Arabidopsis thaliana Photosystem II reaction center protein H (psbH) [P56780]

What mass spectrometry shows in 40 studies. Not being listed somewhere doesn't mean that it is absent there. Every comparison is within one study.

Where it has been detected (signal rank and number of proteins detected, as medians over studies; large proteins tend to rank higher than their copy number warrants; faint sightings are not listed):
  leaf	#150 of 2800 (8 studies, middle half 41 to 610)
  rosette	#420 of 4600 (2 studies, 420 to 430)
  shoot	#470 of 5200 (4 studies, 99 to 1300)
  seedling	#490 of 4500 (8 studies, middle half 100 to 1000)
  dry seed	#930 of 2800 (1 study)
  leaf epidermis (Arabidopsis thaliana with Fusarium graminearum)	#1200 of 3600 (1 study)
  leaf epidermis	#1200 of 3700 (1 study)
  whole plant	#1800 of 4900 (3 studies, 13 to 2000)
  root	#2300 of 4700 (2 studies, 870 to 3800)
  seed	#3200 of 7800 (1 study)

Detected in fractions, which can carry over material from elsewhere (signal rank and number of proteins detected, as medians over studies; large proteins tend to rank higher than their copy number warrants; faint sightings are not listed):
  chloroplasts	#1 of 3700 (1 study)
  leaf, thylakoid membranes	#20 of 1100 (3 studies, 2 to 35)
  shoot, thylakoids	#32 of 2600 (1 study)
  leaf, endogenous peptides	#44 of 210 (1 study)
  leaf, thylakoid BN-PAGE band 1	#72 of 460 (1 study)
  inflorescence, nuclei-enriched extract	#240 of 3200 (1 study)

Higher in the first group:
  YFP-AFP2 overexpression vs dwa1 dwa2 double mutant, both in dwa1 dwa2 background, in dry seeds of Arabidopsis thaliana: 3.6-fold (n=3)
  12 h white light vs 0 h (etiolated), in whole seedlings of Arabidopsis thaliana Col-0 grown 3 days in the dark: 2-fold (n=3)
  24 h white light vs 0 h (etiolated), in whole seedlings of Arabidopsis thaliana Col-0 grown 3 days in the dark: 6.2-fold (n=3)
  48 h white light vs 0 h (etiolated), in whole seedlings of Arabidopsis thaliana Col-0 grown 3 days in the dark: 13-fold (n=3)
  72 h white light vs 0 h (etiolated), in whole seedlings of Arabidopsis thaliana Col-0 grown 3 days in the dark: 31-fold (n=3)
  96 h white light vs 0 h (etiolated), in whole seedlings of Arabidopsis thaliana Col-0 grown 3 days in the dark: 47-fold (n=3)
  light-grown vs dark-grown, in Arabidopsis thaliana cell suspension cultures: quantified only in light (n=4)

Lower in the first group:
  ciaf1-1 mutant vs wild type Col-0, in leaves of mature rosette of Arabidopsis thaliana: 1.6-fold (n=2)
  pNHP1 line vs wild type, in leaves of 28-day-old Arabidopsis thaliana plants: 1.7-fold (n=3)
  pNHP2 line vs wild type, in leaves of 28-day-old Arabidopsis thaliana plants: 1.8-fold (n=3)
  bpg2-2 mutant vs wild type, in 3-day-old Arabidopsis thaliana seedlings: 12-fold (n=3)
  heterozygous uS10c deletion vs wild type, in 3-day-old Arabidopsis thaliana seedlings: 2.4-fold (n=3)
  lincomycin vs untreated, in Col-0, in 6-day-old Arabidopsis thaliana Col-0 seedlings: quantified only in Col-0 control (n=3)
  lincomycin vs untreated, in gun1-102 mutant, in 6-day-old Arabidopsis thaliana gun1-102 mutant seedlings: quantified only in gun1 control (n=3)
  carbon starvation vs control with carbon, in Arabidopsis thaliana Col-0 plants: 1.9-fold (n=4)
  nitrogen starvation vs control with nitrogen, in Arabidopsis thaliana Col-0 plants: 1.6-fold (n=4)
  carbon starvation vs control with carbon, in atg5 knockout, in Arabidopsis thaliana plants: 1.5-fold (n=4)
  carbon starvation vs control with carbon, in atg7 knockout, in Arabidopsis thaliana plants: 4.1-fold (n=4)
  carbon starvation vs control with carbon, in atg8 nine-gene mutant, in Arabidopsis thaliana plants: 4-fold (n=4)

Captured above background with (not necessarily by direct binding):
  YFP-RH3 pull-down vs untransformed control, Pst DC3000 hrcC- inoculated, in anti-GFP pull-downs from leaves of adult Arabidopsis thaliana plants inoculated with Pseudomonas syringae pv. tomato DC3000 hrcC-: 3.7-fold (n=3)